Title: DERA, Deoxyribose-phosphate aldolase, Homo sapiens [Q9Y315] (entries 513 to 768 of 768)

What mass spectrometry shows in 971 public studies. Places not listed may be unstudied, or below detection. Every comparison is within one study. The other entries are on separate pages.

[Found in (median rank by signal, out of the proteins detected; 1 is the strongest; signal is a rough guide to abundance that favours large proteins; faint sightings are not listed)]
• olfactory mucosa  rank 2200 of 3300 (1 study)
• iPSC-derived cardiac cells  rank 3200 of 6800 (1 study)
• fibroblasts (Homo sapiens with Human betaherpesvirus 5)  rank 3200 of 6900 (1 study)
• GSC456 glioblastoma stem cells  rank 3200 of 7000 (1 study)
• cardiac fibroblasts  rank 2400 of 3900 (1 study)
• diffuse intrinsic pontine glioma cells  rank 2500 of 4100 (1 study)
• LP-1 cells  rank 3500 of 8100 (1 study)
• PeTa cells  rank 2300 of 3700 (1 study)
• MOLT-4 cells  rank 3000 of 6100 (1 study)
• IMR-90 cells  rank 3300 of 7500 (1 study)
• frontal cortex  rank 2500 of 4100 (3 studies, 2200 to 2800)
• NCI-H1568 cells  rank 3300 of 7200 (1 study)
• HCT116 cells  rank 3100 of 6200 (22 studies, middle half 2500 to 3500)
• trophectoderm-like cells  rank 3600 of 8600 (1 study)
• glioblastoma tumor  rank 2200 of 3100 (1 study)
• OCI-AML2 cells  rank 2900 of 5200 (2 studies, 2800 to 2900)
• soleus muscle  rank 3000 of 5800 (1 study)
• SiHa cells (Homo sapiens with Human papillomavirus type 16)  rank 2500 of 3900 (1 study)
• tumor  rank 3100 of 6200 (1 study)
• double-positive cells  rank 3000 of 5800 (1 study)
• Mono-Mac-6 cells  rank 3100 of 6000 (1 study)
• paraganglioma  rank 2400 of 3500 (1 study)
• prostate  rank 2700 of 4700 (2 studies, 1700 to 3800)
• cultured cancer cells  rank 3700 of 8300 (1 study)
• valve interstitial cells  rank 3500 of 7600 (1 study)
• HEL92.1.7 cells  rank 3100 of 5800 (1 study)
• brain organoids (Homo sapiens with Oropouche virus)  rank 2900 of 5200 (1 study)
• HPAF-II cells  rank 2800 of 4900 (1 study)
• 22Rv1 cells  rank 3200 of 6000 (5 studies, 1500 to 3700)
• NIH:OVCAR-3 cells  rank 2900 of 4900 (1 study)
• induced hepatocytes  rank 3100 of 5900 (1 study)
• EBC-1 cells  rank 3500 of 7100 (1 study)
• iPS cells  rank 2700 of 4300 (3 studies, 1800 to 4100)
• cultured adipocytes  rank 3200 of 6000 (1 study)
• astrocytes  rank 2900 of 4800 (2 studies, 2000 to 3800)
• SK-N-BE(2)-C cells  rank 2800 of 4700 (1 study)
• OV81.2 cells  rank 3500 of 7200 (1 study)
• PLB-985 cells  rank 3200 of 5900 (1 study)
• HMy2.C1R cells  rank 3700 of 7700 (1 study)
• 451Lu cells  rank 2600 of 4000 (1 study)
• induced pluripotent stem cells  rank 3700 of 7800 (12 studies, middle half 2200 to 4300)
• hepatic stellate cells  rank 3300 of 6400 (1 study)
• iPSC-derived dopaminergic neurons  rank 3900 of 8800 (1 study)
• OVCAR-8 cells  rank 3400 of 6600 (1 study)
• A549 cells (Homo sapiens with Human adenovirus C serotype 5)  rank 3200 of 5600 (1 study)
• carotid atherosclerotic plaque  rank 2800 of 4400 (1 study)
• nasal mucosa  rank 2700 of 4000 (1 study)
• MD55A3 cells  rank 3800 of 7700 (1 study)
• MM6 cells  rank 3300 of 5900 (1 study)
• mammary xenograft tumor (Homo sapiens with Mus musculus)  rank 3900 of 8100 (1 study)
• endometrium  rank 2700 of 4000 (1 study)
• ovarian carcinoma  rank 2900 of 4400 (1 study)
• midbrain organoids  rank 3400 of 6300 (1 study)
• pluripotent stem cells  rank 3300 of 5600 (1 study)
• osteosarcoma cells  rank 3700 of 7100 (1 study)
• stem cell-derived cardiomyocyte aggregates  rank 2700 of 4000 (1 study)
• GAMG cells  rank 3700 of 7000 (2 studies, 3600 to 3700)
• HPNE cells  rank 3100 of 4900 (1 study)
• VL-17A cells  rank 3500 of 6100 (1 study)
• induced neurons  rank 3900 of 7600 (3 studies, 2400 to 5100)
• tumor pericytes  rank 3300 of 5600 (1 study)
• acute myeloid leukemia cells  rank 2900 of 4300 (1 study)
• patient-derived glioblastoma cells  rank 2800 of 4100 (1 study)
• vertebra bone marrow  rank 3300 of 5400 (1 study)
• H441 cells  rank 3900 of 7700 (2 studies, 3200 to 4600)
• OKF6/TERT1 cells  rank 2900 of 4100 (1 study)
• MEG-01 cells  rank 3800 of 7300 (2 studies, 3000 to 4700)
• bone marrow plasma cells  rank 3200 of 4900 (2 studies, 2700 to 3600)
• HBEC3-KT cells  rank 3100 of 4600 (1 study)
• NCI-H660 cells  rank 4400 of 9500 (1 study)
• pleura  rank 3400 of 5500 (1 study)
• iPSC-derived cardiomyocyte differentiation culture  rank 3000 of 4400 (1 study)
• Capan-2 cells  rank 3200 of 4900 (1 study)
• left ventricle  rank 3600 of 6200 (3 studies, 3400 to 3700)
• myotubes  rank 3200 of 4800 (1 study)
• KURAMOCHI cells  rank 3300 of 5100 (1 study)
• U-87 MG cells  rank 4100 of 7900 (2 studies, 3600 to 4700)
• right atrium  rank 3400 of 5200 (2 studies, 3200 to 3500)
• KG-1 cells  rank 3600 of 6000 (1 study)
• RC-K8 cells  rank 4200 of 7800 (1 study)
• neurons  rank 3600 of 5800 (1 study)
• HUVEC-CS cells  rank 3600 of 5900 (1 study)
• iPSC-derived astrocytes  rank 3900 of 6900 (3 studies, 1300 to 4400)
• HLE-B3 cells  rank 3200 of 4600 (1 study)
• CaOV3 cells  rank 3400 of 5000 (1 study)
• KM12C cells  rank 3900 of 6800 (1 study)
• aortic smooth muscle cells  rank 3500 of 5300 (1 study)
• cerebral cortex  rank 3600 of 5500 (2 studies, 3500 to 3700)
• iPSC-derived cardiomyocytes  rank 3900 of 6500 (3 studies, 3300 to 4000)
• OVSAHO cells  rank 3400 of 5000 (1 study)
• HEL cells  rank 3600 of 5500 (1 study)
• left atrium  rank 3500 of 5300 (1 study)
• PEO1 cells  rank 3900 of 6300 (1 study)
• K562 cells  rank 4100 of 6900 (11 studies, middle half 3400 to 4500)
• MFM223 and MDA-MB-231 cells  rank 4200 of 6900 (1 study)
• astrocytes (Homo sapiens with Severe acute respiratory syndrome coronavirus 2)  rank 3700 of 5600 (1 study)
• metastatic pancreatic ductal adenocarcinoma tumor  rank 4300 of 7000 (1 study)
• prefrontal cortex  rank 4800 of 8500 (1 study)
• K029A cells  rank 4300 of 6600 (1 study)
• H460 cells  rank 4400 of 6500 (1 study)
• PANC-1 cells  rank 5000 of 7800 (3 studies, 4500 to 5100)
• JJN-3 cells  rank 5800 of 8400 (1 study)

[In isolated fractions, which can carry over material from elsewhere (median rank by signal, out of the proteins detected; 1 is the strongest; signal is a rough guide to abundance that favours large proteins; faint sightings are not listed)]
• metastatic melanoma tissue, extracellular vesicles  rank 320 of 6000 (1 study)
• red blood cells, membranes  rank 140 of 770 (2 studies, 77 to 200)
• endothelial cells, extracellular vesicles  rank 170 of 1100 (1 study)
• red blood cells, membrane vesicles  rank 120 of 410 (1 study)
• DiFi cells, extracellular nanoparticles  rank 280 of 1300 (1 study)
• keratinocytes, integrin adhesion complexes  rank 330 of 1500 (1 study)
• RL95-2 cells, extracellular vesicles  rank 330 of 1400 (1 study)
• Jurkat cells, extracellular vesicles  rank 580 of 3600 (1 study)
• breast fibroblasts, extracellular vesicles  rank 340 of 1100 (1 study)
• MDA-MB-231 cells, extracellular vesicles  rank 450 of 1900 (1 study)
• PLB-985 cells, extracellular vesicles (Homo sapiens with Aspergillus fumigatus)  rank 420 of 1500 (1 study)
• PLB-985 cells, extracellular vesicles  rank 410 of 1400 (1 study)
• fibroblasts, cytosol  rank 860 of 6100 (1 study)
• fibroblasts, cytosol (Homo sapiens with Murine respirovirus)  rank 890 of 5900 (1 study)
• breast adipose tissue, extracellular vesicles  rank 580 of 2300 (1 study)
• HEK293T cells, extracellular vesicles  rank 580 of 2100 (2 studies, 570 to 590)
• MCF7 cells, extracellular vesicles  rank 680 of 2600 (1 study)
• mesenchymal stromal cells, extracellular vesicles  rank 630 of 2200 (1 study)
• angular gyrus, sarkosyl-insoluble fraction  rank 1200 of 7500 (1 study)
• ascites, extracellular vesicles  rank 820 of 2900 (1 study)
• SW480 cells, culture medium  rank 1100 of 5100 (1 study)
• HEK293F cells, cytoplasm  rank 1300 of 5700 (1 study)
• iPSC-derived cardiac fibroblast matrix, decellularized extracellular matrix  rank 1300 of 5700 (1 study)
• NGP cells, plasma membrane  rank 1300 of 5500 (1 study)
• LS1034 cells, culture medium  rank 1400 of 5700 (1 study)
• LAPC-4 cells, extracellular vesicles  rank 1400 of 5600 (1 study)
• fibroblasts, organelles  rank 1700 of 6700 (1 study)
• BLaER1 cells, chromatin  rank 1400 of 4800 (1 study)
• fibroblasts, organelles (Homo sapiens with Murine respirovirus)  rank 1800 of 6700 (1 study)
• IMR-90 cells, insoluble fraction  rank 2000 of 7300 (1 study)

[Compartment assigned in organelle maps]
• proteasome  Flp-In 293 cells, U2OS cells, CFBE41o- cells, A549 cells

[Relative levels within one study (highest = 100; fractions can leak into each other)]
• T47D cells 100, BT-20 cells 84, HCC1143 cells 59, MCF7 cells 59, down to MDA-MB-157 cells 46
• MDA-MB-231 cells 100, MDA-MB-468 cells 94, SUM185PE cells 84, HCC1937 cells 78, down to HCC1599 cells 40
• embryoid bodies 100, foreskin fibroblasts 91, induced pluripotent stem cells 32
• RKO cells 100, HT-29 cells 78, induced pluripotent stem cells 49
• embryoid bodies 100, foreskin fibroblasts 68, embryonic stem cells 47
• RS4;11 cells 100, SET-2 cells 99, MM1 cells 95, PL-21 cells 83, down to HL-60 cells 22
• A375 cells 100, G-361 cells 77, SH-4 cells 76, SK-MEL-1 cells 51, down to SK-MEL-3 cells 47
• COR-L24 cells 100, SU.86.86 cells 31, TT cells 24, KYSE-270 cells 24
• HUVEC 100, iPSC-derived endothelial cells 47, induced pluripotent stem cells 44
• CAL-33 cells 100, SK-N-AS cells 85, Jurkat cells 53, HEK293T cells 33
• stromal vascular fraction 100, adipocytes 52, white adipose tissue 39
• RPE1 cells 100, U2OS cells 62, HCT116 cells 48, HEK293T cells 45
• PLC/PRF/5 cells 100, Hep3B cells 90, HepG2 cells 73, HLF cells 62, down to HuH-6 cells 26
• NCI-H2030 cells 100, SK-MEL-2 cells 98, A431 cells 84, BLM cells 75, down to K562 cells 23
• Panc 10.05 cells 100, SW1990 cells 73, AsPC-1 cells 73, HPAC cells 64, down to PANC-1 cells 13
• PLC/PRF/5 cells 100, Hep3B cells 90, HepG2 cells 72, HLF cells 62, down to PH5CM-LTb1 cells 26
• fractions of neural stem cells: cytosol 100, whole 78, nucleus 29
• MOLM-16 cells 100, NOMO-1 cells 77, K562 cells 9

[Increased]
• PRDX6 knockdown vs control siRNA [human A549 lung carcinoma cells]: 1.9x (n=3)
• osteogenic induction for 14 days vs growth medium (day 0), mock control cells [human ASC/TERT1 adipose-derived mesenchymal stem cells carrying an empty vector]: 2.2x (n=3)
• osteogenic induction for 14 days vs growth medium (day 0), control shRNA cells [human ASC/TERT1 adipose-derived mesenchymal stem cells carrying a control shRNA vector]: 1.8x (n=3)
• SARS-CoV-2 infection (24 h) vs mock [human Calu-3 cells]: 1.4x (n=3)
• covalent PIN1 inhibitor CL74 vs DMSO [cultured human cells]: 1.3x (n=2)
• 120 days of differentiation vs undifferentiated stem cells [human neocortex-derived neuroepithelial stem cell cultures]: 1.9x (n=2)
• embryoid bodies vs iPSCs [embryoid bodies differentiated from human hi12 iPSCs vs human hi12 induced pluripotent stem cells]: 3x (n=3)
• embryoid body differentiation vs undifferentiated stem cells [embryoid bodies differentiated from human H9 embryonic stem cells vs human H9 embryonic stem cells]: 1.5x (n=3)
• embryoid body differentiation vs undifferentiated stem cells [embryoid bodies differentiated from human HS980 embryonic stem cells vs human HS980 embryonic stem cells]: 2x (n=3)
• MRPS27 knockout vs wild type [human HEK293 cells]: 1.5x (n=4)
• Zika virus infection vs mock, in empty-vector control cells [human Huh7.5 hepatoma cells transduced with lentivirus]: 1.9x (n=4)
• day 1 vs day 0 of neuronal differentiation [H9 human embryonic stem cells differentiating into induced neurons by NGN2 induction]: 1.3x (n=2)
• day 2 vs day 0 of neuronal differentiation [H9 human embryonic stem cells differentiating into induced neurons by NGN2 induction]: 2.4x (n=2)
• day 4 vs day 0 of neuronal differentiation [H9 human embryonic stem cells differentiating into induced neurons by NGN2 induction]: 2.8x (n=2)
• day 6 vs day 0 of neuronal differentiation [H9 human embryonic stem cells differentiating into induced neurons by NGN2 induction]: 2.9x (n=2); this study has 3 more such comparisons
• ATG12 knockout vs wild type [human H9 embryonic stem cell-derived induced neurons at day 20 of differentiation]: 1.4x (n=4)
• aneurysm tissue without thrombus vs control aorta [infrarenal abdominal aorta tissue from human adults]: 2.8x (n=5)
• day 17 of differentiation vs day 0 [human induced pluripotent stem cells differentiated into keratinocytes in culture]: 1.6x (n=5)
• day 3 of neuronal differentiation vs undifferentiated iPSCs [human KOLF2.1J iPSCs differentiated into neurons in culture]: 2.8x (n=5)
• day 7 of neuronal differentiation vs undifferentiated iPSCs [human KOLF2.1J iPSCs differentiated into neurons in culture]: 1.7x (n=5)
• day 5 vs day 0 of doxycycline-induced NGN3 differentiation [human NGN3-inducible iPSC-derived neurons (NGN3m line) differentiated in culture]: 1.7x (n=3)
• apical-out suspension culture vs Matrigel culture, both in differentiation medium for 6 days [human jejunal enteroids derived from adult stem cells]: 1.6x (n=4)
• 100 nM crenolanib vs DMSO control [extracellular vesicles secreted by human MOLM-14 acute myeloid leukemia cells]: 1.6x (n=3)
• 10 nM crenolanib plus 50 nM HPI-1 vs DMSO control [extracellular vesicles secreted by human MOLM-14 acute myeloid leukemia cells]: 1.6x (n=3)
• M2c (M-CSF, then IL-10) vs M1 (GM-CSF, then LPS and IFN-γ) [primary human monocyte-derived macrophages differentiated in vitro from blood CD14+ monocytes]: 2.2x (n=4)
• day 59 duct-like organoids vs day 13 pancreatic progenitors [pancreatic cells differentiated in vitro from human embryonic stem cell line HUES8]: 1.4x (n=3)
• signet ring carcinoma cells vs non-cancerous epithelial cells [laser-microdissected cells from formalin-fixed prostate tissue of a patient with signet ring cell carcinoma]: 2.2x (n=3)
• palbociclib alone (enlarged) vs palbociclib plus Torin1 for 6 days [human RPE1 cells arrested in G1 with palbociclib]: 1.6x (n=3)
• enlarged cells vs contact-inhibited cells, both in palbociclib for 6 days [human RPE1 cells arrested in G1 with palbociclib]: 1.5x (n=3)
• 2% DMSO vs N2B27 medium without DMSO [human naive pluripotent stem cells differentiated in 2D culture toward trophectoderm]: 1.7x
• H2O2 (60 min) vs untreated [chromatin fraction of human U2OS cells]: 1.6x (n=4)
• reconditioning with whole blood vs decellularized [tissue-engineered human veins]: 1.3x (n=15)

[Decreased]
• 22Rv1 prostate cancer cells vs benign RWPE-1 cells, both in MEM [human 22Rv1 prostate cancer cells vs human RWPE-1 benign prostate epithelial cells]: 1.8x (n=3)
• cortical organoids (IDMA medium) vs undifferentiated iPSCs [10-week cortical organoids differentiated from human induced pluripotent stem cells vs human induced pluripotent stem cells (UCLiOO017-A-1 line)]: 2.5x (n=3)
• cortical organoids (BrainPhys medium) vs undifferentiated iPSCs [10-week cortical organoids differentiated from human induced pluripotent stem cells vs human induced pluripotent stem cells (UCLiOO017-A-1 line)]: 1.6x (n=3)
• 3D bioreactor vs 2D plate culture, exomeres [conditioned medium of human DiFi colorectal cancer cells]: 13x (n=3)
• DAP5 shRNA knockdown vs non-targeting shRNA [human H9 embryonic stem cells grown on Matrigel after passage on mouse feeder fibroblasts]: 2.4x (n=4)
• neoplastic parenchyma vs histologically healthy acinar parenchyma [microdissected parenchymal regions of pancreas from pancreatic ductal adenocarcinoma patients]: 1.7x (n=9)
• 5 µM FRB44 vs untreated [patient-derived GNS166 glioma stem cells cultured as adherent neural stem cell cultures]: 1.7x (n=4)
• 5 µM FRB56 vs untreated [patient-derived GNS166 glioma stem cells cultured as adherent neural stem cell cultures]: 1.7x (n=4)
• high-irradiance blue light vs dark control [human HaCaT keratinocytes]: quantified only in control (n=3)
• high-irradiance red light vs dark control [human HaCaT keratinocytes]: quantified only in control (n=4)
• chronic heat stress 39 °C for 4 days vs 37 °C, wild type [human HEK293T cells]: 2x (n=3)
• narciclasine (24 h) vs DMSO [human HMC3 microglial cells]: 1.5x (n=3)
• Torin2 (24 h) vs DMSO [human HMC3 microglial cells]: 2x (n=3)
• Ngn2-induced neurons (18 days) vs hiPSCs [human hiPSC-derived Ngn2-induced neurons vs human hiPSCs]: 1.8x (n=2)
• FAM134A/B/C, TEX264 and CCPG1 quintuple knockout vs wild type [day-12 induced neurons derived from human H9 embryonic stem cells]: 1.4x (n=3)
• iPSC 201B7 vs parental dermal fibroblasts [human induced pluripotent stem cells 201B7 vs human dermal fibroblasts HDF1388 in culture]: 1.5x (n=3)
• day 60 vs day 5 of maturation, cTnC D65A mutant [human iPSC-derived cardiomyocytes]: 2.3x (n=3)
• day 21 of neuronal differentiation vs undifferentiated iPSCs [human KOLF2.1J iPSCs differentiated into neurons in culture]: 1.7x (n=5)
• day 28 of neuronal differentiation vs undifferentiated iPSCs [human KOLF2.1J iPSCs differentiated into neurons in culture]: 2.1x (n=5)
• day 4 of differentiation vs day 0 iPSCs [human Ff-I01 iPSCs differentiated into hepatocyte-like cells in 2D culture]: 1.4x (n=2)
• day 7 of differentiation vs day 0 iPSCs [human Ff-I01 iPSCs differentiated into hepatocyte-like cells in 2D culture]: 1.5x (n=3)
• day 11 of differentiation vs day 0 iPSCs [human Ff-I01 iPSCs differentiated into hepatocyte-like cells in 2D culture]: 1.4x (n=3)
• alcohol-related cirrhosis vs healthy liver [RIPA-soluble protein fraction of human liver tissue]: 1.7x (n=11)
• LNCaP prostate cancer cells vs benign RWPE-1 cells, both in MEM [human LNCaP prostate cancer cells vs human RWPE-1 benign prostate epithelial cells]: 3.3x (n=3)
• classical Hodgkin lymphoma cells vs germinal centre B cells [laser-microdissected cells from FFPE lymph node tissue of a patient with composite lymphoma]: 2.9x (n=4, technical repeats)
• classical Hodgkin lymphoma cells vs small lymphocytic lymphoma cells [laser-microdissected cells from FFPE lymph node tissue of a patient with composite lymphoma]: 2.4x (n=4, technical repeats)
• 3T3-L1A-derived extracellular vesicles (2 µg/ml, 48 h) vs untreated [human MCF-7 breast cancer cells]: 1.9x (n=9)
• tamoxifen-resistant (TAMR) vs parental, both serum-starved and unstimulated [human MCF7 breast cancer cells]: 2x (n=3)
• radioresistant OE33R vs parental radiosensitive OE33P [human OE33 oesophageal adenocarcinoma cells]: 1.5x (n=4)
• blood frozen at -80 °C for 21 days vs fresh, ultracentrifuged vesicles [erythrocyte membrane vesicles from human donor erythrocytes, purified by ultracentrifugation on a citrate cushion]: 7.4x (n=3)
• day 18 vs day 0 of neuronal induction, 3D culture [human ReNcell neural stem cells differentiated into neurons]: 1.4x (n=2)
• differentiated vs undifferentiated, wild type [human SH-SY5Y neuroblastoma cells]: 1.7x (n=3)
• chronic vs acute stimulation at day 6 [in vitro stimulated primary human T cells]: 1.6x (n=3)
• chronic vs acute stimulation at day 8 [in vitro stimulated primary human T cells]: 2x (n=3)
• day 90 vs day 60 [intact dorsal forebrain-enriched telencephalic organoids grown from human H9 embryonic stem cells]: 1.5x (n=3)
• CPSF6 knockdown vs non-silencing control, both at 37 °C [human U-2 OS osteosarcoma cells]: 1.6x (n=4)
• CPSF6 knockdown vs non-silencing control, both at 39 °C [human U-2 OS osteosarcoma cells]: 2x (n=4)

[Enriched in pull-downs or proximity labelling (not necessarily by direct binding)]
• anti-PP4C vs IgG, control shRNA [immunoprecipitates from human 59M ovarian cancer cells]: quantified only in ctrl PP4C IP (n=3)
• 3xFLAG-AMBRA1 pull-down vs 3xFLAG alone [anti-FLAG pull-downs from human BT-12 atypical teratoid rhabdoid tumor cells]: quantified only in BT12 AMBRA1 (n=5)
• nanoparticle set A enrichment vs no nanoparticles [human cerebrospinal fluid peptides in the flow-through of mixed-mode anion exchange glycopeptide enrichment]: quantified only in Nanoparticle A (n=2)
• nanoparticle set B enrichment vs no nanoparticles [human cerebrospinal fluid peptides in the flow-through of mixed-mode anion exchange glycopeptide enrichment]: quantified only in Nanoparticle B (n=2)
• CEP63 pull-down vs no-antibody control, DMSO-treated [centrosome-bait immunoprecipitates from iPSC-derived human neural stem cells (day 15)]: quantified only in CEP63 DMSO (n=4)
• GFP-WDR34 full-length pull-down vs GFP alone [anti-GFP pull-downs from human hTERT-RPE1 WDR34-knockout cells stably expressing GFP-tagged proteins]: 3x (n=2)
• CDK11 pull-down vs rabbit IgG, DMSO-treated cells [pull-downs from nuclear and chromatin lysates of human THP-1 cells]: quantified only in CDK11 DMSO (n=3)
• CDK11 pull-down vs rabbit IgG, OTS964-treated cells [pull-downs from nuclear and chromatin lysates of human THP-1 cells]: quantified only in CDK11 OTS964 (n=3)
• YFP-PML pull-down vs wild-type control pull-down, both untreated [anti-GFP nanobody pull-downs from nuclear extracts of human U2OS cells]: 2.2x (n=4)

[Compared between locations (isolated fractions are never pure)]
• primary adipocytes vs stromal vascular fraction [Homo sapiens]: 1.6x lower (n=7)
• immune-enriched vs tumor-enriched cellular neighborhood [archival FFPE triple-negative breast cancer tissue, laser-microdissected cellular neighborhoods]: 1.8x higher (n=4)
• nucleus vs cytosol, resting cells [Homo sapiens CD4+ T cells]: 5x lower (n=3)
• membrane/organelle fraction vs cytosol, resting cells [Homo sapiens CD4+ T cells]: 3.6x lower (n=3)
• cultured fibroblasts vs cultured keratinocytes [Homo sapiens]: 2.8x higher (n=5)
• supermeres vs extracellular vesicle pellet, 2D culture [conditioned medium of human DiFi colorectal cancer cells]: quantified only in EV pellet 2D (n=3)
• exomeres vs extracellular vesicle pellet, 3D culture [conditioned medium of human DiFi colorectal cancer cells]: 10x lower (n=3)
• supermeres vs extracellular vesicle pellet, 3D culture [conditioned medium of human DiFi colorectal cancer cells]: quantified only in EV pellet 3D (n=3)
• FOXJ1-positive vs FOXJ1-negative epithelium [laser-microdissected epithelial cells from human fallopian tube lesions and high-grade serous carcinoma]: 1.5x lower (n=25)
• fibroblasts vs iPSCs [Homo sapiens]: 2.8x higher (n=3)
• foreskin fibroblasts vs HS980 embryonic stem cells [Homo sapiens]: 1.4x higher (n=3)
• immortalized HCMEC/D3 cells vs primary HBMVEC [Homo sapiens]: 1.6x lower (n=3)
• nuclear fraction vs cytoplasmic fraction [Homo sapiens HEK293F cells]: 3.7x lower (n=4)
• HepG2 cells vs PH5CH hepatocytes [Homo sapiens]: 1.9x higher (n=3)
• HT-29 cells vs iPSCs [Homo sapiens]: 1.6x higher (n=3)
• HUVECs vs iPSCs [Homo sapiens]: 2.2x higher (n=3)
• 100,000 g pellet vs 10,000 g pellet [extracellular vesicles from conditioned medium of human Jurkat cells]: 2.2x higher (n=3)
• nucleus vs whole cell input [human neural stem cells]: 2.7x lower (n=4)
• nucleus vs cytosol [human neural stem cells]: 3.5x lower (n=4)
• hSYN1::dTomato+ neurons vs SOX2::EGFP+ progenitors at day 40 [Homo sapiens]: 2x lower (n=3)
• hSYN1::dTomato+ neurons vs SOX2::EGFP+ progenitors at day 60 [Homo sapiens]: 1.5x lower (n=3)
• hSYN1::dTomato+ neurons vs SOX2::EGFP+ progenitors at day 90 [Homo sapiens]: 1.8x lower (n=3)
• hSYN1::dTomato+ neurons vs SOX2::EGFP+ progenitors at day 120 [Homo sapiens]: 1.4x lower (n=3)
• islets vs exocrine tissue, non-pregnant [Homo sapiens]: 1.6x lower (n=6)
• stroma vs tumor epithelium [Homo sapiens]: 1.8x lower (n=15)
• RKO cells vs iPSCs [Homo sapiens]: 2x higher (n=3)
• whole adipose tissue vs stromal vascular fraction [Homo sapiens]: 2x lower (n=7)